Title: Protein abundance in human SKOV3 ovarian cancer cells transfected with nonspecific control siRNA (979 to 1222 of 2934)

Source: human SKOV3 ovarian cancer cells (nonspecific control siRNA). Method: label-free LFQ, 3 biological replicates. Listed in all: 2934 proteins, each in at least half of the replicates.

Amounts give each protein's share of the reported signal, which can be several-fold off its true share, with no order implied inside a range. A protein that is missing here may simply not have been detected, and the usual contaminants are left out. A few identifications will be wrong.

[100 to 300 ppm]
- ABCC1 – Multidrug resistance-associated protein 1
- ABHD14B – Putative protein-lysine deacylase ABHD14B
- ABRACL – Costars family protein ABRACL
- ACBD3 – Golgi resident protein GCP60
- ACP1 – Low molecular weight phosphotyrosine protein phosphatase
- ACSL1 – Long-chain-fatty-acid--CoA ligase 1
- ADSL – Adenylosuccinate lyase
- AGFG1 – Arf-GAP domain and FG repeat-containing protein 1
- AIP – AH receptor-interacting protein
- AKAP13 – A-kinase anchor protein 13
- ALCAM – CD166 antigen
- ALDH3A2 – Aldehyde dehydrogenase family 3 member A2
- ALDH9A1 – 4-trimethylaminobutyraldehyde dehydrogenase
- AP2A1 – AP-2 complex subunit alpha-1
- AP3D1 – AP-3 complex subunit delta-1
- APOL2 – Apolipoprotein L2
- ARF4 – ADP-ribosylation factor 4
- ARHGEF2 – Rho guanine nucleotide exchange factor 2
- ARL8A – ADP-ribosylation factor-like protein 8A
- ARPC1A – Actin-related protein 2/3 complex subunit 1A
- ATP1B3 – Sodium/potassium-transporting ATPase subunit beta-3
- ATP2B1 – Plasma membrane calcium-transporting ATPase 1
- ATP5PB – ATP synthase peripheral stalk subunit b, mitochondrial
- ATP6V1B2 – V-type proton ATPase subunit B, brain isoform
- BCAP31 – B-cell receptor-associated protein 31
- BOLA2 – BolA-like protein 2
- CAD – Multifunctional protein CAD
- CASK – Peripheral plasma membrane protein CASK
- CAVIN2 – Caveolae-associated protein 2
- CCDC47 – PAT complex subunit CCDC47
- CD44 – CD44 antigen
- CDA – Cytidine deaminase
- CHMP4B – Charged multivesicular body protein 4b
- CIRBP – Cold-inducible RNA-binding protein
- CLINT1 – Clathrin interactor 1
- CLPP – ATP-dependent Clp protease proteolytic subunit, mitochondrial
- CNPY2 – Protein canopy homolog 2
- COPS2 – COP9 signalosome complex subunit 2
- COPS6 – COP9 signalosome complex subunit 6
- COX4I1 – Cytochrome c oxidase subunit 4 isoform 1, mitochondrial
- COX5A – Cytochrome c oxidase subunit 5A, mitochondrial
- COX5B – Cytochrome c oxidase subunit 5B, mitochondrial
- CPPED1 – Serine/threonine-protein phosphatase CPPED1
- CRKL – Crk-like protein
- CTBP1 – C-terminal-binding protein 1
- CUL3 – Cullin-3
- CUL4A – Cullin-4A
- CYFIP1 – Cytoplasmic FMR1-interacting protein 1
- DBN1 – Drebrin
- DDX42 – ATP-dependent RNA helicase DDX42
- DKC1 – H/ACA ribonucleoprotein complex subunit DKC1
- DNAJA2 – DnaJ homolog subfamily A member 2
- DNAJB1 – DnaJ homolog subfamily B member 1
- DNAJC3 – DnaJ homolog subfamily C member 3
- DRG1 – Developmentally-regulated GTP-binding protein 1
- DYNC1LI1 – Cytoplasmic dynein 1 light intermediate chain 1
- EIF2AK2 – Interferon-induced, double-stranded RNA-activated protein kinase
- EIF3I – Eukaryotic translation initiation factor 3 subunit I
- EIF3J – Eukaryotic translation initiation factor 3 subunit J
- EPS15L1 – Epidermal growth factor receptor substrate 15-like 1
- FAF2 – FAS-associated factor 2
- FAHD1 – Oxaloacetate tautomerase FAHD1, mitochondrial
- FAM98B – Protein FAM98B
- FDPS – Farnesyl pyrophosphate synthase
- FECH – Ferrochelatase, mitochondrial
- GAA – Lysosomal alpha-glucosidase
- GART – Trifunctional purine biosynthetic protein adenosine-3
- GET3 – ATPase GET3
- GMDS – GDP-mannose 4,6 dehydratase
- GNA11 – Guanine nucleotide-binding protein subunit alpha-11
- GOLGB1 – Golgin subfamily B member 1
- GORASP2 – Golgi reassembly-stacking protein 2
- GOT1 – Aspartate aminotransferase, cytoplasmic
- GSDME – Gasdermin-E
- GTF2F1 – General transcription factor IIF subunit 1
- GTF2I – General transcription factor II-I
- HADH – Hydroxyacyl-coenzyme A dehydrogenase, mitochondrial
- HDAC2 – Histone deacetylase 2
- HEBP1 – Heme-binding protein 1
- HEBP2 – Heme-binding protein 2
- HK2 – Hexokinase-2
- HMGCL – Hydroxymethylglutaryl-CoA lyase, mitochondrial
- HMOX2 – Heme oxygenase 2
- HSD17B12 – Very-long-chain 3-oxoacyl-CoA reductase
- IDE – Insulin-degrading enzyme
- IMPA1 – Inositol monophosphatase 1
- JPT1 – Jupiter microtubule associated homolog 1
- LAMP1 – Lysosome-associated membrane glycoprotein 1
- LAMTOR1 – Ragulator complex protein LAMTOR1
- LIMA1 – LIM domain and actin-binding protein 1
- LYPLA1 – Acyl-protein thioesterase 1
- MECP2 – Methyl-CpG-binding protein 2
- METAP2 – Methionine aminopeptidase 2
- MOGS – Mannosyl-oligosaccharide glucosidase
- MRPL12 – Large ribosomal subunit protein bL12m
- MTREX – Exosome RNA helicase MTR4
- MYO1B – Unconventional myosin-Ib
- NAE1 – NEDD8-activating enzyme E1 regulatory subunit
- NAPA – Alpha-soluble NSF attachment protein
- NAXE – NAD(P)H-hydrate epimerase
- NDUFV1 – NADH dehydrogenase [ubiquinone] flavoprotein 1, mitochondrial
- NNMT – Nicotinamide N-methyltransferase
- NPC1 – NPC intracellular cholesterol transporter 1
- NRDC – Nardilysin
- NSF – Vesicle-fusing ATPase
- NUDT5 – ADP-sugar pyrophosphatase
- NUP62 – Nuclear pore glycoprotein p62
- NUP93 – Nuclear pore complex protein Nup93
- OAT – Ornithine aminotransferase, mitochondrial
- OPA1 – Dynamin-like GTPase OPA1, mitochondrial
- PAFAH1B1 – Platelet-activating factor acetylhydrolase IB subunit beta
- PAK2 – Serine/threonine-protein kinase PAK 2
- PARVA – Alpha-parvin
- PCNA – Proliferating cell nuclear antigen
- PCYOX1 – Prenylcysteine oxidase 1
- PDCD5 – Programmed cell death protein 5
- PDCD6 – Programmed cell death protein 6
- PEA15 – Astrocytic phosphoprotein PEA-15
- PKP3 – Plakophilin-3
- PNPO – Pyridoxine-5'-phosphate oxidase
- PPIL1 – Peptidyl-prolyl cis-trans isomerase-like 1
- PPL – Periplakin
- PPP1R12A – Protein phosphatase 1 regulatory subunit 12A
- PRDX4 – Peroxiredoxin-4
- PRKAA1 – 5'-AMP-activated protein kinase catalytic subunit alpha-1
- PRKAR1A – cAMP-dependent protein kinase type I-alpha regulatory subunit
- PRKAR2A – cAMP-dependent protein kinase type II-alpha regulatory subunit
- PRKRA – Interferon-inducible double-stranded RNA-dependent protein kinase activator A
- PRMT1 – Protein arginine N-methyltransferase 1
- PSPC1 – Paraspeckle component 1
- PYCR1 – Pyrroline-5-carboxylate reductase 1, mitochondrial
- QPRT – Nicotinate-nucleotide pyrophosphorylase [carboxylating]
- RAB10 – Ras-related protein Rab-10
- RAB21 – Ras-related protein Rab-21
- RBM25 – RNA-binding protein 25
- RDX – Radixin
- RMDN3 – Regulator of microtubule dynamics protein 3
- RPL32 – Large ribosomal subunit protein eL32
- RPS11 – Small ribosomal subunit protein uS17
- RPS26/RPS26P11 – Small ribosomal subunit protein eS26
- RRAGA/RRAGB – Ras-related GTP-binding protein A
- SAR1A – Small COPII coat GTPase SAR1A
- SARNP – SAP domain-containing ribonucleoprotein
- SARS2 – Serine--tRNA ligase, mitochondrial
- SCFD1 – Sec1 family domain-containing protein 1
- SCRIB – Protein scribble homolog
- SDCBP – Syntenin-1
- SEC23IP – SEC23-interacting protein
- SEPTIN11 – Septin-11
- SF1 – Splicing factor 1
- SLC25A10 – Mitochondrial dicarboxylate carrier
- SMC4 – Structural maintenance of chromosomes protein 4
- SNX3 – Sorting nexin-3
- SRP68 – Signal recognition particle subunit SRP68
- SRRM1 – Serine/arginine repetitive matrix protein 1
- SSR4 – Translocon-associated protein subunit delta
- SYNE2 – Nesprin-2
- TACSTD2 – Tumor-associated calcium signal transducer 2
- TBC1D2 – TBC1 domain family member 2A
- TCOF1 – Treacle protein
- TJP1 – Tight junction protein 1
- TMED9 – Transmembrane emp24 domain-containing protein 9
- TMOD1 – Tropomodulin-1
- TMOD3 – Tropomodulin-3
- TOR1AIP2 – Torsin-1A-interacting protein 2
- TRA2B – Transformer-2 protein homolog beta
- TRIR – Telomerase RNA component interacting RNase
- TST – Thiosulfate sulfurtransferase
- TXNRD1 – Thioredoxin reductase 1, cytoplasmic
- UBE2K – Ubiquitin-conjugating enzyme E2 K
- UBE2Z – Ubiquitin-conjugating enzyme E2 Z
- UBXN4 – UBX domain-containing protein 4
- UCHL5 – Ubiquitin carboxyl-terminal hydrolase isozyme L5
- UMPS – Uridine 5'-monophosphate synthase
- USP10 – Ubiquitin carboxyl-terminal hydrolase 10
- UTRN – Utrophin
- VASP – Vasodilator-stimulated phosphoprotein
- VBP1 – Prefoldin subunit 3
- VPS13C – Intermembrane lipid transfer protein VPS13C
- VPS28 – Vacuolar protein sorting-associated protein 28 homolog
- VPS4B – Vacuolar protein sorting-associated protein 4B
- XPO7 – Exportin-7
- XPOT – Exportin-T
- YWHAH – 14-3-3 protein eta
- ZBTB20 – Zinc finger and BTB domain-containing protein 20

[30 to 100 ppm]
- ACTL6A – Actin-like protein 6A
- ADK – Adenosine kinase
- AGTRAP – Type-1 angiotensin II receptor-associated protein
- AP3M1 – AP-3 complex subunit mu-1
- ARMT1 – Damage-control phosphatase ARMT1
- ARSA – Arylsulfatase A
- BAIAP2 – BAR/IMD domain-containing adapter protein 2
- CCAR1 – Cell division cycle and apoptosis regulator protein 1
- CCDC124 – Coiled-coil domain-containing protein 124
- COX6B1 – Cytochrome c oxidase subunit 6B1
- CSNK2A2 – Casein kinase II subunit alpha'
- CTH – Cystathionine gamma-lyase
- CYC1 – Cytochrome c1, heme protein, mitochondrial
- DDX46 – Probable ATP-dependent RNA helicase DDX46
- DIAPH1 – Protein diaphanous homolog 1
- DTD1 – D-aminoacyl-tRNA deacylase 1
- EIF1AX/EIF1AY – Eukaryotic translation initiation factor 1A, X-chromosomal
- EPB41L1 – Band 4.1-like protein 1
- GSK3B – Glycogen synthase kinase-3 beta
- GSTK1 – Glutathione S-transferase kappa 1
- HNRNPAB – Heterogeneous nuclear ribonucleoprotein A/B
- JPT2 – Jupiter microtubule associated homolog 2
- MARCKS – Myristoylated alanine-rich C-kinase substrate
- MGST3 – Glutathione S-transferase 3, mitochondrial
- MLEC – Malectin
- MTHFD2 – Bifunctional methylenetetrahydrofolate dehydrogenase/cyclohydrolase, mitochondrial
- MYG1 – MYG1 exonuclease
- NDUFA5 – NADH dehydrogenase [ubiquinone] 1 alpha subcomplex subunit 5
- NFKB2 – Nuclear factor NF-kappa-B p100 subunit
- NIT2 – Omega-amidase NIT2
- OAS3 – 2'-5'-oligoadenylate synthase 3
- PACSIN2 – Protein kinase C and casein kinase substrate in neurons protein 2
- PDXDC1 – Pyridoxal-dependent decarboxylase domain-containing protein 1
- PFDN6 – Prefoldin subunit 6
- PGAM5 – Serine/threonine-protein phosphatase PGAM5, mitochondrial
- PICALM – Phosphatidylinositol-binding clathrin assembly protein
- PPP1R2/PPP1R2B – Protein phosphatase inhibitor 2
- PREP – Prolyl endopeptidase
- PRPS2 – Ribose-phosphate pyrophosphokinase 2
- PSIP1 – PC4 and SFRS1-interacting protein
- PSMB6 – Proteasome subunit beta type-6
- PTK7 – Inactive tyrosine-protein kinase 7
- RAI14 – Ankycorbin
- RBM12 – RNA-binding protein 12
- RPL19 – Large ribosomal subunit protein eL19
- SMCHD1 – Structural maintenance of chromosomes flexible hinge domain-containing protein 1
- SNRPG/SNRPGP15 – Small nuclear ribonucleoprotein G
- SPCS2 – Signal peptidase complex subunit 2
- SUCLG2 – Succinate--CoA ligase [GDP-forming] subunit beta, mitochondrial
- TFAM – Transcription factor A, mitochondrial
- TIAL1 – Nucleolysin TIAR
- TOM1 – Target of Myb1 membrane trafficking protein
- TOP2B – DNA topoisomerase 2-beta
- UBA3 – NEDD8-activating enzyme E1 catalytic subunit
- UBAP2L – Ubiquitin-associated protein 2-like
- UBQLN2 – Ubiquilin-2
- UFL1 – E3 UFM1-protein ligase 1
- VAMP3 – Vesicle-associated membrane protein 3
- YBX3 – Y-box-binding protein 3